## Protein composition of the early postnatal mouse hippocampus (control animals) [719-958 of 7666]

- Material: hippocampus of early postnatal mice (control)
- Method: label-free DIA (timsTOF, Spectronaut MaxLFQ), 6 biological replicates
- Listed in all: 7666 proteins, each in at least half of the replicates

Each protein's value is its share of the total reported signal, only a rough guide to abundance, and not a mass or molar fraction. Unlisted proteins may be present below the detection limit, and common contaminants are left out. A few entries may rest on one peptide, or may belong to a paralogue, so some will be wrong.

Gene name	Protein name	Share (%)
Copb2	Coatomer subunit beta'	0.029
Vps29	Vacuolar protein sorting-associated protein 29	0.029
Slc25a11	Mitochondrial 2-oxoglutarate/malate carrier protein	0.029
Map2k1	Dual specificity mitogen-activated protein kinase kinase 1	0.029
Nherf1	Na(+)/H(+) exchange regulatory cofactor NHE-RF1	0.029
Clta	Clathrin light chain	0.029
Psmb1	Proteasome subunit beta type-1	0.029
Phf24	PHD finger protein 24	0.029
Kctd12	BTB/POZ domain-containing protein KCTD12	0.029
Acad9	Complex I assembly factor ACAD9, mitochondrial	0.029
Anxa5	Annexin A5	0.029
Nap1l4	Nucleosome assembly protein 1-like 4	0.029
Lrrc7	Leucine-rich repeat-containing protein 7	0.029
Ndufs7	NADH dehydrogenase [ubiquinone] iron-sulfur protein 7, mitochondrial	0.029
Apoo	MICOS complex subunit Mic26	0.028
Ahsa1	Activator of 90 kDa heat shock protein ATPase homolog 1	0.028
Idh3g	Isocitrate dehydrogenase [NAD] subunit gamma 1, mitochondrial	0.028
Elavl1	ELAV-like protein 1	0.028
Acaa1a	3-ketoacyl-CoA thiolase A, peroxisomal	0.028
Clasp1	CLIP-associating protein 1	0.028
Dync1i1	Cytoplasmic dynein 1 intermediate chain 1	0.028
Eif4g1	Eukaryotic translation initiation factor 4 gamma 1	0.028
Add3	Gamma-adducin	0.028
Cops4	COP9 signalosome complex subunit 4	0.028
Ptk2b	Protein-tyrosine kinase 2-beta	0.028
Cfl2	Cofilin-2	0.028
Pde2a	cGMP-dependent 3',5'-cyclic phosphodiesterase	0.028
Grin2b	Glutamate receptor ionotropic, NMDA 2B	0.028
Copb1	Coatomer subunit beta	0.028
Septin6	Septin-6	0.028
Top2b	DNA topoisomerase 2-beta	0.028
Arl8a	ADP-ribosylation factor-like protein 8A	0.028
Rph3a	Rabphilin-3A	0.028
Hdlbp	Vigilin	0.028
Actbl2	Beta-actin-like protein 2	0.028
Wdr47	WD repeat-containing protein 47	0.028
Ndufb9	NADH dehydrogenase [ubiquinone] 1 beta subcomplex subunit 9	0.027
Pacs1	Phosphofurin acidic cluster sorting protein 1	0.027
Tmod2	Tropomodulin-2	0.027
Dnaja2	DnaJ homolog subfamily A member 2	0.027
Sfxn1	Sideroflexin-1	0.027
Ppme1	Protein phosphatase methylesterase 1	0.027
Lxn	Latexin	0.027
Grk2	Beta-adrenergic receptor kinase 1	0.027
Madd	MAP kinase-activating death domain protein	0.027
Pls3	Plastin-3	0.027
Gmps	GMP synthase [glutamine-hydrolyzing]	0.027
Hnrnph1	Heterogeneous nuclear ribonucleoprotein H	0.027
Nptxr	Neuronal pentraxin receptor	0.027
Lta4h	Leukotriene A-4 hydrolase	0.027
Rps14	Small ribosomal subunit protein uS11	0.027
Sar1a	GTP-binding protein SAR1a	0.027
Ptbp2	Polypyrimidine tract-binding protein 2	0.027
Mars1	Methionine--tRNA ligase, cytoplasmic	0.027
Clip2	CAP-Gly domain-containing linker protein 2	0.027
Abi2	Abl interactor 2	0.027
Agk	Acylglycerol kinase, mitochondrial	0.027
Uso1	General vesicular transport factor p115	0.027
Etfa	Electron transfer flavoprotein subunit alpha, mitochondrial	0.027
Hnrnpab	Heterogeneous nuclear ribonucleoprotein A/B	0.027
Rpl18	Large ribosomal subunit protein eL18	0.027
Txnl1	Thioredoxin-like protein 1	0.027
Etfb	Electron transfer flavoprotein subunit beta	0.027
Syne1	Nesprin-1	0.027
Rpl17	Large ribosomal subunit protein uL22	0.027
Nono	Non-POU domain-containing octamer-binding protein	0.027
Homer1	Homer protein homolog 1	0.026
Diras2	GTP-binding protein Di-Ras2	0.026
Ckap4	Cytoskeleton-associated protein 4	0.026
Aldh7a1	Alpha-aminoadipic semialdehyde dehydrogenase	0.026
Septin8	Septin-8	0.026
Cadm3	Cell adhesion molecule 3	0.026
Cspg4	Chondroitin sulfate proteoglycan 4	0.026
Csnk2a1	Casein kinase II subunit alpha	0.026
Sf3b1	Splicing factor 3B subunit 1	0.026
Tst	Thiosulfate sulfurtransferase	0.026
Xpnpep1	Xaa-Pro aminopeptidase 1	0.026
Cst3	Cystatin-C	0.026
Bag6	Large proline-rich protein BAG6	0.026
Ilf3	Interleukin enhancer-binding factor 3	0.026
Rps5	Small ribosomal subunit protein uS7	0.026
Cplx2	Complexin-2	0.026
Lmna	Prelamin-A/C	0.026
Prpf8	Pre-mRNA-processing-splicing factor 8	0.026
Rps13	Small ribosomal subunit protein uS15	0.026
Psmd13	26S proteasome non-ATPase regulatory subunit 13	0.026
Rpl10a	Ribosomal protein	0.026
Slc6a1	Sodium- and chloride-dependent GABA transporter 1	0.026
Psmc5	26S proteasome regulatory subunit 8	0.026
Ncam2	Neural cell adhesion molecule 2	0.026
Get3	ATPase GET3	0.026
Abi1	Abl interactor 1	0.026
Trio	Triple functional domain protein	0.026
Psmb2	Proteasome subunit beta type-2	0.026
Suclg1	Succinate--CoA ligase [ADP/GDP-forming] subunit alpha, mitochondrial	0.026
Astn1	Astrotactin-1	0.026
Gna11	Guanine nucleotide-binding protein subunit alpha-11	0.026
Glod4	Glyoxalase domain-containing protein 4	0.026
Pkp4	Plakophilin-4	0.026
Psme1	Proteasome activator complex subunit 1	0.026
Strap	Serine-threonine kinase receptor-associated protein	0.025
Macroh2a1	Core histone macro-H2A.1	0.025
Rpl9	Large ribosomal subunit protein uL6	0.025
Arpc3	Actin-related protein 2/3 complex subunit 3	0.025
Rpl24	Large ribosomal subunit protein eL24	0.025
Tln1	Talin-1	0.025
Hmgb1	High mobility group protein B1	0.025
Rad23b	UV excision repair protein RAD23 homolog B	0.025
Arpc5	Actin-related protein 2/3 complex subunit 5	0.025
Ndufa8	NADH dehydrogenase [ubiquinone] 1 alpha subcomplex subunit 8	0.025
Gnaz	Guanine nucleotide-binding protein G(z) subunit alpha	0.025
Psma2	Proteasome subunit alpha type-2	0.025
Mapre2	Microtubule-associated protein RP/EB family member 2	0.025
Atp8a1	Phospholipid-transporting ATPase IA	0.025
Lrrc59	Leucine-rich repeat-containing protein 59	0.025
Cops2	COP9 signalosome complex subunit 2	0.025
Cntnap1	Contactin-associated protein 1	0.025
Ctnna1	Catenin alpha-1	0.025
Psmb4	Proteasome subunit beta type-4	0.025
Cpne7	Copine-7	0.025
Sptb	Spectrin beta chain	0.025
Sgta	Small glutamine-rich tetratricopeptide repeat-containing protein alpha	0.025
Ndufs8	NADH dehydrogenase [ubiquinone] iron-sulfur protein 8, mitochondrial	0.025
Rab2a	Ras-related protein Rab-2A	0.025
Samm50	Sorting and assembly machinery component 50 homolog	0.025
Rps10	Small ribosomal subunit protein eS10	0.025
Aldh1b1	Aldehyde dehydrogenase X, mitochondrial	0.025
Grin1	Glutamate receptor	0.025
Grb2	Growth factor receptor-bound protein 2	0.025
Sbf1	Myotubularin-related protein 5	0.025
Pdcd6ip	Programmed cell death 6-interacting protein	0.024
Gnb5	Guanine nucleotide-binding protein subunit beta-5	0.024
Gdap1l1	Ganglioside-induced differentiation-associated protein 1-like 1	0.024
Tppp	Tubulin polymerization-promoting protein	0.024
Lancl2	LanC-like protein 2	0.024
Ctsb	Cathepsin B	0.024
Slc8a1	Na(+)/Ca(2+)-exchange protein 1	0.024
Myl12b	Myosin regulatory light chain 12B	0.024
Rab18	Ras-related protein Rab-18	0.024
Tom1l2	TOM1-like protein 2	0.024
Ssb	Lupus La protein homolog	0.024
Ilf2	Interleukin enhancer-binding factor 2	0.024
Prkacb	cAMP-dependent protein kinase catalytic subunit beta	0.024
Epb41l2	Band 4.1-like protein 2	0.024
Cask	Peripheral plasma membrane protein CASK	0.024
Eif3l	Eukaryotic translation initiation factor 3 subunit L	0.024
Stx12	Syntaxin-12	0.024
Hdgf	Hepatoma-derived growth factor	0.024
Efhd2	EF-hand domain-containing protein D2	0.024
Cacna2d3	Voltage-dependent calcium channel subunit alpha-2/delta-3	0.024
Atp2b3	Calcium-transporting ATPase	0.024
Atad3a	ATPase family AAA domain-containing protein 3A	0.024
Ruvbl2	RuvB-like 2	0.024
Arl3	ADP-ribosylation factor-like protein 3	0.024
Hsd17b10	17beta-hydroxysteroid dehydrogenase type 10/short chain L-3-hydroxyacyl-CoA dehydrogenase	0.024
Ap1g1	AP-1 complex subunit gamma-1	0.024
Slc17a7	Vesicular glutamate transporter 1	0.024
Rabgap1	Rab GTPase-activating protein 1	0.024
Slc1a6	Excitatory amino acid transporter 4	0.024
H1-4	Histone H1.4	0.024
Snx1	Sorting nexin-1	0.024
Eif4g3	Eukaryotic translation initiation factor 4 gamma 3	0.024
Pak1	Non-specific serine/threonine protein kinase	0.024
Ncs1	Neuronal calcium sensor 1	0.024
Por	NADPH--cytochrome P450 reductase	0.023
Atp6v1f	V-type proton ATPase subunit F	0.023
Xpo1	Exportin-1	0.023
Abhd12	Lysophosphatidylserine lipase ABHD12	0.023
Lap3	Cytosol aminopeptidase	0.023
Clip1	CAP-Gly domain-containing linker protein 1	0.023
Psmd12	26S proteasome non-ATPase regulatory subunit 12	0.023
Ndufab1	Acyl carrier protein, mitochondrial	0.023
Nudt16	U8 snoRNA-decapping enzyme	0.023
Adss2	Adenylosuccinate synthetase isozyme 2	0.023
Upf1	Regulator of nonsense transcripts 1	0.023
Cep170	Centrosomal protein of 170 kDa	0.023
Calb1	Calbindin	0.023
Eea1	Early endosome antigen 1	0.023
Pea15	Astrocytic phosphoprotein PEA-15	0.023
Ctnnd2	Catenin delta-2	0.023
Itsn1	Intersectin-1	0.023
Mtor	Serine/threonine-protein kinase mTOR	0.023
Mgll	Monoglyceride lipase	0.023
Snap47	Synaptosomal-associated protein 47	0.023
Map4k4	Mitogen-activated protein kinase kinase kinase kinase 4	0.023
Atl1	Atlastin-1	0.023
Slc4a4	Electrogenic sodium bicarbonate cotransporter 1	0.023
Arhgef7	Rho guanine nucleotide exchange factor 7	0.023
Rps15a	Small ribosomal subunit protein uS8	0.023
Clu	Clusterin	0.023
Atp6v1d	V-type proton ATPase subunit D	0.023
Dmtn	Dematin	0.023
Septin2	Septin-2	0.023
Camk2d	Calcium/calmodulin-dependent protein kinase type II subunit delta	0.023
Ppp2r5e	Serine/threonine-protein phosphatase 2A 56 kDa regulatory subunit epsilon isoform	0.023
Hprt1	Hypoxanthine-guanine phosphoribosyltransferase	0.023
Taldo1	Transaldolase	0.023
Rala	Ras-related protein Ral-A	0.023
Ugp2	UTP--glucose-1-phosphate uridylyltransferase	0.023
Ecpas	Proteasome adapter and scaffold protein ECM29	0.023
Ndufa2	NADH dehydrogenase [ubiquinone] 1 alpha subcomplex subunit 2	0.023
Sugt1	Protein SGT1 homolog	0.023
Prkcsh	Glucosidase 2 subunit beta	0.023
Hsd17b4	Peroxisomal multifunctional enzyme type 2	0.023
Hapln1	Hyaluronan and proteoglycan link protein 1	0.023
Adgrl3	Adhesion G protein-coupled receptor L3	0.023
Appl1	DCC-interacting protein 13-alpha	0.023
Rps11	Small ribosomal subunit protein uS17	0.023
Ivd	Isovaleryl-CoA dehydrogenase, mitochondrial	0.023
Ap1m1	AP-1 complex subunit mu-1	0.022
Pcmt1	Protein-L-isoaspartate O-methyltransferase	0.022
Snrnp200	U5 small nuclear ribonucleoprotein 200 kDa helicase	0.022
Pitpnm1	Membrane-associated phosphatidylinositol transfer protein 1	0.022
Srr	Serine racemase	0.022
Tfrc	Transferrin receptor protein 1	0.022
Agl	4-alpha-glucanotransferase	0.022
Csde1	Cold shock domain-containing protein E1	0.022
Nrdc	Nardilysin	0.022
Adgrl1	Adhesion G protein-coupled receptor L1	0.022
Eftud2	116 kDa U5 small nuclear ribonucleoprotein component	0.022
Gak	Cyclin-G-associated kinase	0.022
Pex5l	PEX5-related protein	0.022
Acot1	Acyl-coenzyme A thioesterase 1	0.022
Ndufb8	NADH dehydrogenase [ubiquinone] 1 beta subcomplex subunit 8, mitochondrial	0.022
Agap2	Arf-GAP with GTPase, ANK repeat and PH domain-containing protein 2	0.022
Ndufs4	NADH dehydrogenase [ubiquinone] iron-sulfur protein 4, mitochondrial	0.022
Pdxk	Pyridoxal kinase	0.022
Nampt	Nicotinamide phosphoribosyltransferase	0.022
Mpst	3-mercaptopyruvate sulfurtransferase	0.022
Atp5mg	ATP synthase F(0) complex subunit g, mitochondrial	0.022
Arhgap22	Rho GTPase-activating protein 22	0.022
Mtpn	Myotrophin	0.022
Sec24c	Sec24-related gene family, member C (S. cerevisiae)	0.022
Cars1	Cysteine--tRNA ligase, cytoplasmic	0.022
Kars1	Lysine--tRNA ligase	0.022
Ap2s1	AP-2 complex subunit sigma	0.022
Cyria	CYFIP-related Rac1 interactor A	0.022
Vps26b	Vacuolar protein sorting-associated protein 26B	0.022
Srm	Spermidine synthase	0.022
Ranbp1	Ran-specific GTPase-activating protein	0.022